== Homo sapiens NEDD4L (E3 ubiquitin-protein ligase NEDD4-like) [Q96PU5] (entries 1 to 210 of 631) ==

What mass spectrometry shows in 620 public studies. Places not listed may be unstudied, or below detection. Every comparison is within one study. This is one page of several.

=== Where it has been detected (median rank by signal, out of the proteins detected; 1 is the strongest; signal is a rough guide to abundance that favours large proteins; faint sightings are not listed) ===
iPSC-derived retinal pigment epithelium; no. 180 of 7600 (1 study)
retinal pigment epithelium; no. 300 of 7100 (1 study)
UPMM2 cells; no. 400 of 3000 (1 study)
lateral ganglionic eminence; no. 240 of 770 (1 study)
iPSC-derived neuronal cells; no. 810 of 7600 (1 study)
iPSC-derived neural cells; no. 900 of 8300 (1 study)
striatum; no. 300 of 840 (1 study)
UPMM3 cells; no. 600 of 3200 (1 study)
iPSC-derived dopaminergic neurons; no. 990 of 8800 (1 study)
medial ganglionic eminence; no. 300 of 760 (1 study)
dorsal subventricular zone; no. 310 of 770 (1 study)
D283 Med cells; no. 1200 of 9600 (1 study)
hESC-derived organoids; no. 1000 of 7200 (1 study)
triple-negative breast cancer cells; no. 580 of 2300 (1 study)
LM2 cells; no. 1100 of 7400 (1 study)
hippocampal graft (Homo sapiens with Mus musculus); no. 1100 of 7600 (1 study)
cortical organoids; no. 930 of 4900 (4 studies, 670 to 1200)
iPSC-derived cortical neurons; no. 1000 of 5500 (2 studies, 290 to 1800)
subplate; no. 430 of 830 (1 study)
meninges; no. 830 of 3100 (1 study)
midbrain organoids; no. 990 of 4400 (2 studies, 360 to 1600)
double-positive cells; no. 1100 of 5800 (1 study)
neurons; no. 1200 of 5800 (1 study)
SK-MEL-28 cells; no. 1700 of 11000 (1 study)
iPSC-derived neurons; no. 1400 of 6900 (5 studies, 320 to 3200)
spinal cord; no. 500 of 820 (1 study)
prefrontal cortex; no. 1600 of 8500 (1 study)
cerebral organoids; no. 1400 of 6100 (7 studies, 960 to 2900)
ventricular zone; no. 910 of 2600 (1 study)
CHLA-266 cells; no. 950 of 2700 (1 study)
induced neurons; no. 1400 of 5900 (5 studies, 960 to 2200)
kidney tubulointerstitium; no. 1500 of 6800 (1 study)
Hs 578T cells; no. 1400 of 5500 (1 study)
T24 cells; no. 1600 of 7700 (2 studies, 1600 to 1700)
proximal tubular epithelial cells; no. 1500 of 6400 (1 study)
Calu-3 cells (Homo sapiens with Severe acute respiratory syndrome coronavirus 2); no. 1600 of 7400 (4 studies, 1000 to 3400)
LS180 cells; no. 2000 of 11000 (1 study)
heart; no. 1100 of 3200 (2 studies, 980 to 1200)
pluripotent stem cell-derived neurons; no. 1300 of 4100 (1 study)
HCCLM3 cells; no. 1500 of 5800 (1 study)
premotor cortex; no. 1200 of 3700 (1 study)
PEO1 cells; no. 1600 of 6300 (1 study)
frontal lobe; no. 1100 of 3000 (1 study)
A549-hACE2 cells; no. 1700 of 6700 (1 study)
Huh7 cells (Homo sapiens with Severe acute respiratory syndrome coronavirus 2); no. 1300 of 4200 (1 study)
A549-hACE2 cells (Homo sapiens with Severe acute respiratory syndrome coronavirus 2); no. 1700 of 6700 (1 study)
COR-L24 cells; no. 1900 of 8500 (1 study)
HUVEC-CS cells; no. 1600 of 5900 (1 study)
prostate cancer organoids; no. 1800 of 7100 (1 study)
cultured breast cell line; no. 1800 of 6900 (1 study)
K029A cells; no. 1800 of 6600 (1 study)
bronchial epithelial cells (Homo sapiens with Severe acute respiratory syndrome coronavirus 2); no. 1600 of 5400 (1 study)
MFM223 and MDA-MB-231 cells; no. 1800 of 6900 (1 study)
small airway; no. 1100 of 2600 (1 study)
patient-derived glioblastoma cells; no. 1400 of 4100 (1 study)
exocrine pancreas; no. 1900 of 6700 (1 study)
CA1 region of hippocampus; no. 1600 of 5300 (1 study)
LP-1 cells; no. 2000 of 8100 (1 study)
subcutaneous adipose tissue; no. 1400 of 3900 (1 study)
EGI-1 cells; no. 1700 of 5800 (1 study)
bronchial epithelial cells (Homo sapiens with Severe acute respiratory syndrome-related coronavirus); no. 1700 of 5400 (1 study)
HT-1080 cells; no. 1600 of 5000 (5 studies, 1300 to 3000)
hTERT RPE-1 cells; no. 2000 of 7100 (3 studies, 1400 to 2000)
giant cell tumor of bone cells; no. 2000 of 7000 (1 study)
MDA-MB-231 cells; no. 1800 of 5600 (25 studies, middle half 1300 to 2300)
kidney tubular epithelial cells; no. 2300 of 9200 (1 study)
GSC456 glioblastoma stem cells; no. 2000 of 7000 (1 study)
stem cell-derived islets; no. 1700 of 4700 (1 study)
DU145 cells; no. 1900 of 6200 (2 studies, 1500 to 2300)
sperm; no. 1600 of 4500 (6 studies, 390 to 2600)
HaCaT cells; no. 2200 of 8400 (3 studies, 2200 to 2500)
HT-29 cells; no. 2100 of 7500 (5 studies, 1900 to 4200)
MCF10A cells; no. 2100 of 7200 (5 studies, 1700 to 3900)
A375 cells; no. 1900 of 6200 (9 studies, middle half 1700 to 2800)
BT-474 cells; no. 1900 of 5800 (4 studies, 1400 to 2100)
SK-MEL-239 cells; no. 1700 of 4700 (1 study)
anterior lens capsule; no. 1800 of 5500 (1 study)
EBC-1 cells; no. 2100 of 7100 (1 study)
1321N1 cells; no. 2600 of 11000 (1 study)
cerebral cortex; no. 1900 of 5500 (4 studies, 480 to 2900)
medulloblastoma; no. 2200 of 7700 (2 studies, 2100 to 2400)
kidney cortex; no. 2000 of 6200 (1 study)
entorhinal cortex; no. 1800 of 4800 (1 study)
JHOC-5 cells; no. 2200 of 6900 (2 studies, 2100 to 2200)
A375R cells; no. 2000 of 5600 (1 study)
perirhinal cortex; no. 1800 of 4900 (1 study)
H1299 cells; no. 2300 of 7500 (2 studies, 2200 to 2400)
ovarian clear cell carcinoma cells; no. 2100 of 6100 (1 study)
WM239A cells; no. 2200 of 7200 (1 study)
hippocampus; no. 1700 of 4100 (4 studies, 600 to 2000)
patient-derived tumoroids; no. 2200 of 6600 (1 study)
DLD-1 cells; no. 2500 of 8900 (3 studies, 2400 to 3200)
AC16 cells (Homo sapiens with Severe acute respiratory syndrome coronavirus 2); no. 1800 of 4400 (1 study)
medulloblastoma tumor; no. 2500 of 8300 (1 study)
SNU-C5 cells (Homo sapiens with Escherichia coli); no. 2600 of 9100 (1 study)
low-grade serous ovarian cancer cells; no. 1600 of 3400 (1 study)
LX-2 cells; no. 2400 of 7300 (2 studies, 2200 to 2500)
2-cell embryo; no. 2200 of 6100 (1 study)
H441 cells; no. 2400 of 7600 (3 studies, 2100 to 2800)
cortical plate; no. 1400 of 2600 (1 study)
luminal progenitor cells; no. 2100 of 5800 (1 study)
temporal cortex; no. 1900 of 4800 (2 studies, 1900 to 2000)
MDA-MB-415 cells; no. 1800 of 4000 (1 study)
iPS cells; no. 2400 of 7100 (2 studies, 2200 to 2600)
UPMD2 cells; no. 1600 of 3200 (1 study)
colon goblet cells; no. 2300 of 6800 (1 study)
T47D cells; no. 2100 of 5700 (4 studies, 1800 to 2500)
KCNR cells; no. 2600 of 8700 (1 study)
SNU-C5 cells; no. 2500 of 8000 (1 study)
renal proximal tubular epithelial cells (Homo sapiens with BK polyomavirus); no. 2400 of 7500 (1 study)
white matter; no. 2300 of 6900 (1 study)
transplanted colon organoids; no. 1900 of 4700 (1 study)
iPSC-derived astrocytes; no. 2300 of 6900 (3 studies, 1500 to 3100)
PC-3 cells; no. 2300 of 6600 (8 studies, middle half 1900 to 2500)
honeycomb cyst airway; no. 1700 of 3500 (1 study)
brain organoids (Homo sapiens with Oropouche virus); no. 2100 of 5200 (1 study)
Caco-2 cells; no. 2200 of 5700 (4 studies, 880 to 4300)
skull; no. 1900 of 4200 (2 studies, 1200 to 2500)
NCI-H660 cells; no. 2800 of 9500 (1 study)
renal proximal tubular epithelial cells; no. 2500 of 7500 (1 study)
H460 cells; no. 2300 of 6500 (1 study)
glioblastoma stem cells; no. 1700 of 3400 (1 study)
OV231 cells; no. 2500 of 7200 (1 study)
LNCaP cells; no. 2300 of 6300 (5 studies, 1200 to 4100)
vertebra; no. 2200 of 5700 (1 study)
urothelial cells (Homo sapiens with BK polyomavirus); no. 2600 of 7500 (1 study)
cortical neurons; no. 1400 of 2200 (1 study)
A549 cells (Homo sapiens with Simian adenovirus Y25 with Severe acute respiratory syndrome coronavirus 2); no. 2400 of 6400 (1 study)
endothelial colony forming cells; no. 2700 of 8300 (1 study)
telencephalic organoids; no. 2300 of 5900 (1 study)
bronchial epithelial cells; no. 2000 of 4600 (2 studies, 1800 to 2300)
urothelial cells; no. 2600 of 7500 (1 study)
kidney; no. 2000 of 4500 (3 studies, 1500 to 2900)
germinal vesicle oocytes; no. 2400 of 6000 (1 study)
blood platelets; no. 1300 of 1900 (1 study)
colon organoids; no. 2200 of 5400 (2 studies, 2100 to 2400)
pancreatic duct-like organoids; no. 2200 of 5200 (2 studies, 2000 to 2400)
Mast97 cells; no. 2900 of 8700 (1 study)
liver; no. 2300 of 5300 (5 studies, 690 to 4100)
melanoma; no. 2700 of 7400 (2 studies, 2200 to 3100)
HUVEC; no. 2900 of 8900 (2 studies, 2800 to 3100)
placenta barrier model; no. 2600 of 7000 (1 study)
adrenal gland; no. 2600 of 6900 (2 studies, 1900 to 3400)
glioma stem cells; no. 2900 of 8500 (2 studies, 2300 to 3600)
trophoblast stem cells; no. 2100 of 4400 (1 study)
MelJuSo cells; no. 2600 of 6700 (1 study)
A549 cells (Homo sapiens with Influenza A virus); no. 3000 of 8800 (2 studies, 2500 to 3500)
iPSC-derived cardiomyocytes; no. 3400 of 11000 (1 study)
22Rv1 cells; no. 2500 of 6000 (5 studies, 1500 to 3100)
liver endothelial cells; no. 2900 of 8400 (1 study)
KM12SM cells; no. 2600 of 6700 (1 study)
OV81.2 cells; no. 2700 of 7200 (1 study)
dermal microvascular endothelial cells; no. 2600 of 6700 (2 studies, 1600 to 3700)
head and neck squamous cell carcinoma tumor; no. 3100 of 9200 (1 study)
A549 cells; no. 2700 of 7200 (17 studies, middle half 2200 to 3700)
MNT-1 cells; no. 2400 of 5800 (2 studies, 2000 to 2800)
TT cells; no. 2900 of 8100 (1 study)
A673 cells; no. 2500 of 5900 (2 studies, 1300 to 3700)
pancreas; no. 2600 of 6200 (3 studies, 1200 to 3900)
BLM cells; no. 2800 of 7700 (1 study)
induced hepatocytes; no. 2500 of 5900 (1 study)
Calu-3 cells; no. 2800 of 7400 (2 studies, 1700 to 3900)
lung; no. 3100 of 8800 (3 studies, 2500 to 3600)
MDA-MB-231-LM2 cells; no. 2500 of 5600 (1 study)
urothelial tumor cells; no. 2000 of 3700 (1 study)
iPSC-derived cardioids; no. 2200 of 4600 (1 study)
MAST109 cells; no. 3100 of 8700 (1 study)
NCI-H1568 cells; no. 2800 of 7200 (1 study)
iPSC-derived midbrain dopaminergic neurons; no. 2700 of 6800 (2 studies, 2300 to 3200)
LS174T cells; no. 2300 of 4700 (2 studies)
stem cell-derived cerebral organoids; no. 2500 of 5600 (1 study)
urothelial tumoroids; no. 2100 of 3800 (1 study)
bronchoalveolar lavage fluid; no. 2300 of 4600 (1 study)
Hep3B2.1-7 cells; no. 2700 of 6600 (1 study)
induced pluripotent stem cells; no. 3000 of 7800 (12 studies, middle half 2700 to 3400)
HaCaT cells (Homo sapiens with Human alphaherpesvirus 1); no. 2600 of 5800 (1 study)
stem cell-derived cardiomyocyte aggregates; no. 2100 of 4000 (1 study)
SiHa cells (Homo sapiens with Human papillomavirus type 16); no. 2100 of 3900 (1 study)
blood outgrowth endothelial cells; no. 3100 of 8300 (1 study)
ARPE-19 cells; no. 2800 of 6600 (2 studies, 2600 to 3000)
1BR3-hTERT cells; no. 3000 of 7400 (1 study)
U-87 MG cells; no. 3100 of 7900 (2 studies, 2800 to 3300)
cardiac endothelial cells; no. 3200 of 8400 (1 study)
SK-MEL-2 cells; no. 2800 of 6600 (1 study)
embryonic stem cells; no. 2900 of 7200 (5 studies, 2000 to 5000)
A549-ACE2 cells (Homo sapiens with Severe acute respiratory syndrome coronavirus 2); no. 2700 of 6000 (2 studies, 2200 to 3200)
metastatic pancreatic ductal adenocarcinoma tumor; no. 2900 of 7000 (1 study)
neural stem cells; no. 3200 of 8400 (2 studies, 3000 to 3400)
PC-3 and PC-3M cells; no. 1800 of 2600 (1 study)
kidney tubules; no. 2500 of 5000 (1 study)
enteroids; no. 2800 of 6300 (1 study)
OVCAR-3 cells; no. 3300 of 8700 (2 studies, 2500 to 4100)
PANC-1 cells; no. 3100 of 7800 (3 studies, 3100 to 4500)
oral squamous cell carcinoma; no. 2400 of 4600 (1 study)
JJN-3 cells; no. 3300 of 8400 (1 study)
cancer cell lines; no. 3000 of 6900 (2 studies, 2700 to 3300)
PNT1A cells; no. 2600 of 5300 (1 study)
HAP1 cells; no. 3000 of 7100 (10 studies, middle half 2700 to 3500)
AML cells; no. 2900 of 6600 (1 study)
pancreatic islets; no. 2700 of 5800 (2 studies, 2500 to 3000)
AC16 cells; no. 2900 of 6500 (2 studies, 2100 to 3700)
U2OS cells; no. 3000 of 7000 (10 studies, middle half 2300 to 3600)
cholangiocytes; no. 3100 of 7500 (1 study)
KM12C cells; no. 3000 of 6800 (1 study)
OMM2.5 cells; no. 2100 of 3400 (1 study)
OVCAR-8 cells; no. 2900 of 6300 (2 studies, 2200 to 3600)
PSN1 cells; no. 3400 of 8900 (1 study)
neural progenitor cells; no. 3100 of 7300 (3 studies, 1800 to 4900)
skin; no. 2500 of 4700 (2 studies, 2300 to 2700)
HK-2 cells (Homo sapiens with Severe acute respiratory syndrome coronavirus 2); no. 2400 of 4300 (1 study)